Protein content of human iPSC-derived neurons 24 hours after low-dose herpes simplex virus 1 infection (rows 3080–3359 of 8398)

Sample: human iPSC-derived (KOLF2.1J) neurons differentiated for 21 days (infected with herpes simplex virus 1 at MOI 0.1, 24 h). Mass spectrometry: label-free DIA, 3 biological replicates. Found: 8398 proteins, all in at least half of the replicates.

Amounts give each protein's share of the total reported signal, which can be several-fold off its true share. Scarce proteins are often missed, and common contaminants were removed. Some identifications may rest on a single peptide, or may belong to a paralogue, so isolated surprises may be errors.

3080. NAGA – Alpha-N-acetylgalactosaminidase [P17050]; 29 ppm
3081. PRRC2A – Protein PRRC2A [P48634]; 29 ppm
3082. KBTBD6/KBTBD7 – Kelch repeat and BTB domain-containing protein 6 [Q86V97]; 29 ppm
3083. NF2 – Merlin [P35240]; 29 ppm
3084. GOLGA7B – Golgin subfamily A member 7B [Q2TAP0]; 29 ppm
3085. TRAPPC2B/TRAPPC2 – Trafficking protein particle complex subunit 2B [P0DI82]; 29 ppm
3086. PPFIA2 – Liprin-alpha-2 [O75334]; 29 ppm
3087. PAPOLA – Poly(A) polymerase alpha [P51003]; 29 ppm
3088. VPS52 – Vacuolar protein sorting-associated protein 52 homolog [Q8N1B4]; 29 ppm
3089. SMARCE1 – SWI/SNF-related matrix-associated actin-dependent regulator of chromatin subfamily E member 1 [Q969G3]; 29 ppm
3090. BDH1 – D-beta-hydroxybutyrate dehydrogenase, mitochondrial [Q02338]; 29 ppm
3091. SYN3 – Synapsin-3 [O14994]; 29 ppm
3092. SLC44A2 – Choline transporter-like protein 2 [Q8IWA5]; 29 ppm
3093. RCOR2 – REST corepressor 2 [Q8IZ40]; 29 ppm
3094. SPIRE1 – Protein spire homolog 1 [Q08AE8]; 29 ppm
3095. CLVS1 – Clavesin-1 [Q8IUQ0]; 29 ppm
3096. RDH13 – Retinol dehydrogenase 13 [Q8NBN7]; 29 ppm
3097. TAGLN2 – Transgelin-2 [P37802]; 29 ppm
3098. GRSF1 – G-rich sequence factor 1 [Q12849]; 29 ppm
3099. WASF3 – Actin-binding protein WASF3 [Q9UPY6]; 28 ppm
3100. NOC3L – Nucleolar complex protein 3 homolog [Q8WTT2]; 28 ppm
3101. PRPF3 – U4/U6 small nuclear ribonucleoprotein Prp3 [O43395]; 28 ppm
3102. ANAPC4 – Anaphase-promoting complex subunit 4 [Q9UJX5]; 28 ppm
3103. GATM – Glycine amidinotransferase, mitochondrial [P50440]; 28 ppm
3104. ASCC2 – Activating signal cointegrator 1 complex subunit 2 [Q9H1I8]; 28 ppm
3105. TRRAP – Transformation/transcription domain-associated protein [Q9Y4A5]; 28 ppm
3106. PITPNM2 – Membrane-associated phosphatidylinositol transfer protein 2 [Q9BZ72]; 28 ppm
3107. SRRM1 – Serine/arginine repetitive matrix protein 1 [Q8IYB3]; 28 ppm
3108. FBXL16 – F-box/LRR-repeat protein 16 [Q8N461]; 28 ppm
3109. CPLX2 – Complexin-2 [Q6PUV4]; 28 ppm
3110. ITGA9 – Integrin alpha-9 [Q13797]; 28 ppm
3111. AKAP8L – A-kinase anchor protein 8-like [Q9ULX6]; 28 ppm
3112. ALDH1L1/ALDH1L2 – Cytosolic 10-formyltetrahydrofolate dehydrogenase [O75891]; 28 ppm
3113. DISP2 – Protein dispatched homolog 2 [A7MBM2]; 28 ppm
3114. ATE1 – Arginyl-tRNA--protein transferase 1 [O95260]; 28 ppm
3115. NR6A1 – Nuclear receptor subfamily 6 group A member 1 [Q15406]; 28 ppm
3116. ARPP19 – cAMP-regulated phosphoprotein 19 [P56211]; 28 ppm
3117. ADNP – Activity-dependent neuroprotector homeobox protein [Q9H2P0]; 28 ppm
3118. LMF1 – Lipase maturation factor 1 [Q96S06]; 28 ppm
3119. SAMD14 – Sterile alpha motif domain-containing protein 14 [Q8IZD0]; 28 ppm
3120. MTMR7 – Phosphatidylinositol-3-phosphate phosphatase MTMR7 [Q9Y216]; 28 ppm
3121. CSTF1 – Cleavage stimulation factor subunit 1 [Q05048]; 28 ppm
3122. NT5C3B – 7-methylguanosine phosphate-specific 5'-nucleotidase [Q969T7]; 28 ppm
3123. PCNP – PEST proteolytic signal-containing nuclear protein [Q8WW12]; 28 ppm
3124. NT5DC3 – 5'-nucleotidase domain-containing protein 3 [Q86UY8]; 28 ppm
3125. RCL1 – RNA 3'-terminal phosphate cyclase-like protein [Q9Y2P8]; 28 ppm
3126. AGRN – Agrin [O00468]; 28 ppm
3127. FKBP10 – Peptidyl-prolyl cis-trans isomerase FKBP10 [Q96AY3]; 28 ppm
3128. MBOAT7 – Membrane-bound acylglycerophosphatidylinositol O-acyltransferase MBOAT7 [Q96N66]; 28 ppm
3129. PDE4B – 3',5'-cyclic-AMP phosphodiesterase 4B [Q07343]; 28 ppm
3130. FAAH – Fatty-acid amide hydrolase 1 [O00519]; 28 ppm
3131. SLC25A23 – Mitochondrial adenyl nucleotide antiporter SLC25A23 [Q9BV35]; 28 ppm
3132. RFC3 – Replication factor C subunit 3 [P40938]; 28 ppm
3133. SMARCA1 – SWI/SNF-related matrix-associated actin-dependent regulator of chromatin subfamily A member 1 [P28370]; 28 ppm
3134. ANKHD1/ANKRD17 – Ankyrin repeat and KH domain-containing protein 1 [Q8IWZ3]; 28 ppm
3135. C2CD4C – C2 calcium-dependent domain-containing protein 4C [Q8TF44]; 28 ppm
3136. PRKY/PRKX – Putative serine/threonine-protein kinase PRKY [O43930]; 28 ppm
3137. NLGN4X/NLGN4Y – Neuroligin-4, X-linked [Q8N0W4]; 28 ppm
3138. MRPL54 – Large ribosomal subunit protein mL54 [Q6P161]; 28 ppm
3139. CMTR1 – Cap-specific mRNA (nucleoside-2'-O-)-methyltransferase 1 [Q8N1G2]; 28 ppm
3140. OGFR – Opioid growth factor receptor [Q9NZT2]; 28 ppm
3141. EML2 – Echinoderm microtubule-associated protein-like 2 [O95834]; 28 ppm
3142. KLHL9/KLHL13 – Kelch-like protein 9 [Q9P2J3]; 28 ppm
3143. SUOX – Sulfite oxidase, mitochondrial [P51687]; 28 ppm
3144. HIP1R – Huntingtin-interacting protein 1-related protein [O75146]; 28 ppm
3145. PPP3CC – Serine/threonine-protein phosphatase 2B catalytic subunit gamma isoform [P48454]; 28 ppm
3146. PSMD10 – 26S proteasome non-ATPase regulatory subunit 10 [O75832]; 28 ppm
3147. NUP214 – Nuclear pore complex protein Nup214 [P35658]; 28 ppm
3148. OLFM1 – Noelin [Q99784]; 28 ppm
3149. DNAJC7 – DnaJ homolog subfamily C member 7 [Q99615]; 28 ppm
3150. CERT1 – Ceramide transfer protein [Q9Y5P4]; 28 ppm
3151. POLR2L – DNA-directed RNA polymerases I, II, and III subunit RPABC5 [P62875]; 28 ppm
3152. BCKDHA – 2-oxoisovalerate dehydrogenase subunit alpha, mitochondrial [P12694]; 28 ppm
3153. PSMD9 – 26S proteasome non-ATPase regulatory subunit 9 [O00233]; 28 ppm
3154. TOMM40L – Mitochondrial import receptor subunit TOM40B [Q969M1]; 28 ppm
3155. STX5 – Syntaxin-5 [Q13190]; 28 ppm
3156. PLEKHD1 – Pleckstrin homology domain-containing family D member 1 [A6NEE1]; 28 ppm
3157. PTPRA – Receptor-type tyrosine-protein phosphatase alpha [P18433]; 28 ppm
3158. NOC2L – Nucleolar complex protein 2 homolog [Q9Y3T9]; 28 ppm
3159. GABARAPL1 – Gamma-aminobutyric acid receptor-associated protein-like 1 [Q9H0R8]; 28 ppm
3160. KATNB1 – Katanin p80 WD40 repeat-containing subunit B1 [Q9BVA0]; 28 ppm
3161. STX7 – Syntaxin-7 [O15400]; 28 ppm
3162. PLCB4 – 1-phosphatidylinositol 4,5-bisphosphate phosphodiesterase beta-4 [Q15147]; 28 ppm
3163. SPOCK2 – Testican-2 [Q92563]; 28 ppm
3164. HIKESHI – Protein Hikeshi [Q53FT3]; 28 ppm
3165. MTOR – Serine/threonine-protein kinase mTOR [P42345]; 28 ppm
3166. ALG5 – Dolichyl-phosphate beta-glucosyltransferase [Q9Y673]; 28 ppm
3167. KCMF1 – E3 ubiquitin-protein ligase KCMF1 [Q9P0J7]; 28 ppm
3168. MRPS18A – Large ribosomal subunit protein mL66 [Q9NVS2]; 28 ppm
3169. CLINT1 – Clathrin interactor 1 [Q14677]; 28 ppm
3170. ISL1 – Insulin gene enhancer protein ISL-1 [P61371]; 28 ppm
3171. ABCD3 – ATP-binding cassette sub-family D member 3 [P28288]; 28 ppm
3172. DDX54 – ATP-dependent RNA helicase DDX54 [Q8TDD1]; 28 ppm
3173. ITGA7 – Integrin alpha-7 [Q13683]; 28 ppm
3174. GALNT16 – Polypeptide N-acetylgalactosaminyltransferase 16 [Q8N428]; 28 ppm
3175. DHX29 – ATP-dependent RNA helicase DHX29 [Q7Z478]; 28 ppm
3176. ZMYM2 – Zinc finger MYM-type protein 2 [Q9UBW7]; 27 ppm
3177. SLC23A2 – Solute carrier family 23 member 2 [Q9UGH3]; 27 ppm
3178. CNTNAP2 – Contactin-associated protein-like 2 [Q9UHC6]; 27 ppm
3179. MAL2 – Protein MAL2 [Q969L2]; 27 ppm
3180. TRAF6 – TNF receptor-associated factor 6 [Q9Y4K3]; 27 ppm
3181. EMG1 – Ribosomal RNA small subunit methyltransferase NEP1 [Q92979]; 27 ppm
3182. PTPRG – Receptor-type tyrosine-protein phosphatase gamma [P23470]; 27 ppm
3183. CNPY3 – Protein canopy homolog 3 [Q9BT09]; 27 ppm
3184. EXOSC10 – Exosome complex component 10 [Q01780]; 27 ppm
3185. MICAL3 – [F-actin]-monooxygenase MICAL3 [Q7RTP6]; 27 ppm
3186. MPRIP – Myosin phosphatase Rho-interacting protein [Q6WCQ1]; 27 ppm
3187. SIRT3 – NAD-dependent protein deacetylase sirtuin-3, mitochondrial [Q9NTG7]; 27 ppm
3188. METTL3 – N(6)-adenosine-methyltransferase catalytic subunit METTL3 [Q86U44]; 27 ppm
3189. PMM2 – Phosphomannomutase 2 [O15305]; 27 ppm
3190. CCDC92 – Coiled-coil domain-containing protein 92 [Q53HC0]; 27 ppm
3191. NUDT4B/NUDT4 – Diphosphoinositol polyphosphate phosphohydrolase NUDT4B [A0A024RBG1]; 27 ppm
3192. PNPLA6 – Patatin-like phospholipase domain-containing protein 6 [Q8IY17]; 27 ppm
3193. UBE2G1 – Ubiquitin-conjugating enzyme E2 G1 [P62253]; 27 ppm
3194. CNOT3 – CCR4-NOT transcription complex subunit 3 [O75175]; 27 ppm
3195. SMG8 – Nonsense-mediated mRNA decay factor SMG8 [Q8ND04]; 27 ppm
3196. EML6 – Echinoderm microtubule-associated protein-like 6 [Q6ZMW3]; 27 ppm
3197. OVCA2 – Esterase OVCA2 [Q8WZ82]; 27 ppm
3198. ARHGEF11 – Rho guanine nucleotide exchange factor 11 [O15085]; 27 ppm
3199. MAPKAPK5 – MAP kinase-activated protein kinase 5 [Q8IW41]; 27 ppm
3200. ICMT – Protein-S-isoprenylcysteine O-methyltransferase [O60725]; 27 ppm
3201. ARHGAP32 – Rho GTPase-activating protein 32 [A7KAX9]; 27 ppm
3202. PCDH1 – Protocadherin-1 [Q08174]; 27 ppm
3203. RETREG2 – Reticulophagy regulator 2 [Q8NC44]; 27 ppm
3204. ABCA3 – Phospholipid-transporting ATPase ABCA3 [Q99758]; 27 ppm
3205. HPF1 – Histone PARylation factor 1 [Q9NWY4]; 27 ppm
3206. HERC1 – Probable E3 ubiquitin-protein ligase HERC1 [Q15751]; 27 ppm
3207. PPM1F – Protein phosphatase 1F [P49593]; 27 ppm
3208. CFDP1 – Craniofacial development protein 1 [Q9UEE9]; 27 ppm
3209. SYNE2 – Nesprin-2 [Q8WXH0]; 27 ppm
3210. TCEAL2 – Transcription elongation factor A protein-like 2 [Q9H3H9]; 27 ppm
3211. EARS2 – Nondiscriminating glutamyl-tRNA synthetase EARS2, mitochondrial [Q5JPH6]; 27 ppm
3212. RNF2 – E3 ubiquitin-protein ligase RING2 [Q99496]; 27 ppm
3213. HYCC2 – Hyccin 2 [Q8IXS8]; 27 ppm
3214. VAV2 – Guanine nucleotide exchange factor VAV2 [P52735]; 27 ppm
3215. PPP6R1 – Serine/threonine-protein phosphatase 6 regulatory subunit 1 [Q9UPN7]; 27 ppm
3216. ARFGEF3 – Brefeldin A-inhibited guanine nucleotide-exchange protein 3 [Q5TH69]; 27 ppm
3217. EMC2 – ER membrane protein complex subunit 2 [Q15006]; 27 ppm
3218. C19orf12 – Protein C19orf12 [Q9NSK7]; 27 ppm
3219. BCCIP – BRCA2 and CDKN1A-interacting protein [Q9P287]; 27 ppm
3220. DNPH1 – 5-hydroxymethyl-dUMP N-hydrolase [O43598]; 27 ppm
3221. AP3M2 – AP-3 complex subunit mu-2 [P53677]; 27 ppm
3222. ATPAF2 – ATP synthase mitochondrial F1 complex assembly factor 2 [Q8N5M1]; 27 ppm
3223. BMS1 – Ribosome biogenesis protein BMS1 homolog [Q14692]; 27 ppm
3224. UL7 – Cytoplasmic envelopment protein 1 [P10191] from Human herpesvirus 1; 27 ppm
3225. PNO1 – RNA-binding protein PNO1 [Q9NRX1]; 27 ppm
3226. IQGAP1 – Ras GTPase-activating-like protein IQGAP1 [P46940]; 27 ppm
3227. TMED1 – Transmembrane emp24 domain-containing protein 1 [Q13445]; 27 ppm
3228. TTL – Tubulin--tyrosine ligase [Q8NG68]; 27 ppm
3229. METTL9 – Protein-L-histidine N-pros-methyltransferase [Q9H1A3]; 27 ppm
3230. ARHGAP12 – Rho GTPase-activating protein 12 [Q8IWW6]; 27 ppm
3231. GOSR2 – Golgi SNAP receptor complex member 2 [O14653]; 27 ppm
3232. VPS35L – VPS35 endosomal protein-sorting factor-like [Q7Z3J2]; 27 ppm
3233. CPT1C – Palmitoyl thioesterase CPT1C [Q8TCG5]; 27 ppm
3234. POLR2K – DNA-directed RNA polymerases I, II, and III subunit RPABC4 [P53803]; 27 ppm
3235. GABBR1 – Gamma-aminobutyric acid type B receptor subunit 1 [Q9UBS5]; 27 ppm
3236. EMC4 – ER membrane protein complex subunit 4 [Q5J8M3]; 27 ppm
3237. MTX1 – Metaxin-1 [Q13505]; 27 ppm
3238. CDK6 – Cyclin-dependent kinase 6 [Q00534]; 27 ppm
3239. TRIP12 – E3 ubiquitin-protein ligase TRIP12 [Q14669]; 27 ppm
3240. DDX56 – Probable ATP-dependent RNA helicase DDX56 [Q9NY93]; 27 ppm
3241. VPS41 – Vacuolar protein sorting-associated protein 41 homolog [P49754]; 27 ppm
3242. MT-ND2 – NADH-ubiquinone oxidoreductase chain 2 [P03891]; 27 ppm
3243. UAP1 – UDP-N-acetylhexosamine pyrophosphorylase [Q16222]; 27 ppm
3244. HECTD3 – E3 ubiquitin-protein ligase HECTD3 [Q5T447]; 27 ppm
3245. GTF3C4 – General transcription factor 3C polypeptide 4 [Q9UKN8]; 27 ppm
3246. BCL2L13 – Bcl-2-like protein 13 [Q9BXK5]; 27 ppm
3247. THSD7A – Thrombospondin type-1 domain-containing protein 7A [Q9UPZ6]; 27 ppm
3248. NQO2 – Ribosyldihydronicotinamide dehydrogenase [quinone] [P16083]; 27 ppm
3249. MFGE8 – Lactadherin [Q08431]; 27 ppm
3250. SPG21 – Maspardin [Q9NZD8]; 27 ppm
3251. NCAPD2 – Condensin complex subunit 1 [Q15021]; 27 ppm
3252. ABHD14B – Putative protein-lysine deacylase ABHD14B [Q96IU4]; 27 ppm
3253. TBL2 – Transducin beta-like protein 2 [Q9Y4P3]; 26 ppm
3254. ATRX – Transcriptional regulator ATRX [P46100]; 26 ppm
3255. CDK1 – Cyclin-dependent kinase 1 [P06493]; 26 ppm
3256. ADPGK – ADP-dependent glucokinase [Q9BRR6]; 26 ppm
3257. CNOT10 – CCR4-NOT transcription complex subunit 10 [Q9H9A5]; 26 ppm
3258. PPP4R3A – Serine/threonine-protein phosphatase 4 regulatory subunit 3A [Q6IN85]; 26 ppm
3259. SCAMP1 – Secretory carrier-associated membrane protein 1 [O15126]; 26 ppm
3260. MICALL1 – MICAL-like protein 1 [Q8N3F8]; 26 ppm
3261. OSBPL6 – Oxysterol-binding protein-related protein 6 [Q9BZF3]; 26 ppm
3262. MRPS30 – Large ribosomal subunit protein mL65 [Q9NP92]; 26 ppm
3263. RABEP1 – Rab GTPase-binding effector protein 1 [Q15276]; 26 ppm
3264. EPN1 – Epsin-1 [Q9Y6I3]; 26 ppm
3265. RPTOR – Regulatory-associated protein of mTOR [Q8N122]; 26 ppm
3266. GTPBP3 – 5-taurinomethyluridine-[tRNA] synthase subunit GTPB3, mitochondrial [Q969Y2]; 26 ppm
3267. TMEM128 – Transmembrane protein 128 [Q5BJH2]; 26 ppm
3268. LRRFIP1 – Leucine-rich repeat flightless-interacting protein 1 [Q32MZ4]; 26 ppm
3269. PLRG1 – Pleiotropic regulator 1 [O43660]; 26 ppm
3270. DAGLB – Diacylglycerol lipase-beta [Q8NCG7]; 26 ppm
3271. SCN1A – Sodium channel protein type 1 subunit alpha [P35498]; 26 ppm
3272. APPL1 – DCC-interacting protein 13-alpha [Q9UKG1]; 26 ppm
3273. SLC12A7 – Solute carrier family 12 member 7 [Q9Y666]; 26 ppm
3274. DGKE – Diacylglycerol kinase epsilon [P52429]; 26 ppm
3275. NRCAM – Neuronal cell adhesion molecule [Q92823]; 26 ppm
3276. PRKD3/PRKD2 – Serine/threonine-protein kinase D3 [O94806]; 26 ppm
3277. MACROD2 – ADP-ribose glycohydrolase MACROD2 [A1Z1Q3]; 26 ppm
3278. EPB41L2 – Band 4.1-like protein 2 [O43491]; 26 ppm
3279. PPP1R1A – Protein phosphatase 1 regulatory subunit 1A [Q13522]; 26 ppm
3280. STK38 – Serine/threonine-protein kinase 38 [Q15208]; 26 ppm
3281. PRNP – Major prion protein [P04156]; 26 ppm
3282. ACOT8 – Acyl-coenzyme A thioesterase 8 [O14734]; 26 ppm
3283. RSF1 – Remodeling and spacing factor 1 [Q96T23]; 26 ppm
3284. PANK1 – Pantothenate kinase 1 [Q8TE04]; 26 ppm
3285. AQR – RNA helicase aquarius [O60306]; 26 ppm
3286. SNX17 – Sorting nexin-17 [Q15036]; 26 ppm
3287. POFUT1 – GDP-fucose protein O-fucosyltransferase 1 [Q9H488]; 26 ppm
3288. DDHD2 – Triacylglycerol hydrolase DDHD2 [O94830]; 26 ppm
3289. CAMK2A – Calcium/calmodulin-dependent protein kinase type II subunit alpha [Q9UQM7]; 26 ppm
3290. CNNM2 – Metal transporter CNNM2 [Q9H8M5]; 26 ppm
3291. LIMS1 – LIM and senescent cell antigen-like-containing domain protein 1 [P48059]; 26 ppm
3292. ARID1A – AT-rich interactive domain-containing protein 1A [O14497]; 26 ppm
3293. SUPT6H – Transcription elongation factor SPT6 [Q7KZ85]; 26 ppm
3294. ORF28 – DNA polymerase catalytic subunit [P09252] from Human herpesvirus 1; 26 ppm
3295. LZIC – Protein LZIC [Q8WZA0]; 26 ppm
3296. NACAD – NAC-alpha domain-containing protein 1 [O15069]; 26 ppm
3297. TERF2IP – Telomeric repeat-binding factor 2-interacting protein 1 [Q9NYB0]; 26 ppm
3298. DCBLD2 – Discoidin, CUB and LCCL domain-containing protein 2 [Q96PD2]; 26 ppm
3299. ACVR2A/ACVR2B – Activin receptor type-2A [P27037]; 26 ppm
3300. TMEM70 – Transmembrane protein 70, mitochondrial [Q9BUB7]; 26 ppm
3301. SCG2 – Secretogranin-2 [P13521]; 26 ppm
3302. MSH3 – DNA mismatch repair protein Msh3 [P20585]; 26 ppm
3303. TMTC4 – Protein O-mannosyl-transferase TMTC4 [Q5T4D3]; 26 ppm
3304. PRDX4 – Peroxiredoxin-4 [Q13162]; 26 ppm
3305. GAK – Cyclin-G-associated kinase [O14976]; 26 ppm
3306. SEC62 – Translocation protein SEC62 [Q99442]; 26 ppm
3307. RBM26 – RNA-binding protein 26 [Q5T8P6]; 26 ppm
3308. HAX1 – HCLS1-associated protein X-1 [O00165]; 26 ppm
3309. SYT13 – Synaptotagmin-13 [Q7L8C5]; 26 ppm
3310. EGLN1 – Egl nine homolog 1 [Q9GZT9]; 26 ppm
3311. GUCY1B1 – Guanylate cyclase soluble subunit beta-1 [Q02153]; 26 ppm
3312. OSBPL2 – Oxysterol-binding protein-related protein 2 [Q9H1P3]; 26 ppm
3313. SYT3 – Synaptotagmin-3 [Q9BQG1]; 26 ppm
3314. OPCML – Opioid-binding protein/cell adhesion molecule [Q14982]; 26 ppm
3315. THOC1 – THO complex subunit 1 [Q96FV9]; 26 ppm
3316. GEMIN4 – Gem-associated protein 4 [P57678]; 26 ppm
3317. TBC1D15 – TBC1 domain family member 15 [Q8TC07]; 26 ppm
3318. METTL13 – eEF1A lysine and N-terminal methyltransferase [Q8N6R0]; 26 ppm
3319. NCBP2 – Nuclear cap-binding protein subunit 2 [P52298]; 26 ppm
3320. MEMO1 – Protein MEMO1 [Q9Y316]; 26 ppm
3321. SLTM – SAFB-like transcription modulator [Q9NWH9]; 26 ppm
3322. FLNB – Filamin-B [O75369]; 26 ppm
3323. SSR3 – Translocon-associated protein subunit gamma [Q9UNL2]; 26 ppm
3324. PAK5/PAK4 – Serine/threonine-protein kinase PAK 5 [Q9P286]; 26 ppm
3325. DCUN1D5 – DCN1-like protein 5 [Q9BTE7]; 26 ppm
3326. NCK1 – SH2/SH3 adapter protein NCK1 [P16333]; 26 ppm
3327. LRRC4 – Leucine-rich repeat-containing protein 4 [Q9HBW1]; 26 ppm
3328. UNG – Uracil-DNA glycosylase [P13051]; 26 ppm
3329. INPP5A – Inositol polyphosphate-5-phosphatase A [Q14642]; 26 ppm
3330. DMXL1 – DmX-like protein 1 [Q9Y485]; 26 ppm
3331. BTAF1 – TATA-binding protein-associated factor 172 [O14981]; 26 ppm
3332. CA11 – Carbonic anhydrase-related protein 11 [O75493]; 26 ppm
3333. UBE2R2/CDC34 – Ubiquitin-conjugating enzyme E2 R2 [Q712K3]; 26 ppm
3334. TCF25 – Ribosome quality control complex subunit TCF25 [Q9BQ70]; 26 ppm
3335. MLLT11 – Protein AF1q [Q13015]; 26 ppm
3336. NTNG2 – Netrin-G2 [Q96CW9]; 26 ppm
3337. RBM22 – Pre-mRNA-splicing factor RBM22 [Q9NW64]; 26 ppm
3338. NPC2 – NPC intracellular cholesterol transporter 2 [P61916]; 26 ppm
3339. MLYCD – Malonyl-CoA decarboxylase, mitochondrial [O95822]; 26 ppm
3340. YLPM1 – YLP motif-containing protein 1 [P49750]; 25 ppm
3341. DPH5 – Diphthine methyl ester synthase [Q9H2P9]; 25 ppm
3342. SCO1 – Protein SCO1 homolog, mitochondrial [O75880]; 25 ppm
3343. COMMD2 – COMM domain-containing protein 2 [Q86X83]; 25 ppm
3344. UNC119 – Protein unc-119 homolog A [Q13432]; 25 ppm
3345. PDE10A – cAMP and cAMP-inhibited cGMP 3',5'-cyclic phosphodiesterase 10A [Q9Y233]; 25 ppm
3346. SH2B1 – SH2B adapter protein 1 [Q9NRF2]; 25 ppm
3347. RALBP1 – RalA-binding protein 1 [Q15311]; 25 ppm
3348. WDR18 – WD repeat-containing protein 18 [Q9BV38]; 25 ppm
3349. RBBP7 – Histone-binding protein RBBP7 [Q16576]; 25 ppm
3350. DNAJB4 – DnaJ homolog subfamily B member 4 [Q9UDY4]; 25 ppm
3351. ZC3H4 – Zinc finger CCCH domain-containing protein 4 [Q9UPT8]; 25 ppm
3352. SLIT1 – Slit homolog 1 protein [O75093]; 25 ppm
3353. GORASP2 – Golgi reassembly-stacking protein 2 [Q9H8Y8]; 25 ppm
3354. PLOD1 – Procollagen-lysine,2-oxoglutarate 5-dioxygenase 1 [Q02809]; 25 ppm
3355. CARMIL2 – Capping protein, Arp2/3 and myosin-I linker protein 2 [Q6F5E8]; 25 ppm
3356. PCID2 – PCI domain-containing protein 2 [Q5JVF3]; 25 ppm
3357. MET – Hepatocyte growth factor receptor [P08581]; 25 ppm
3358. INTS3 – Integrator complex subunit 3 [Q68E01]; 25 ppm
3359. DCP1A – mRNA-decapping enzyme 1A [Q9NPI6]; 25 ppm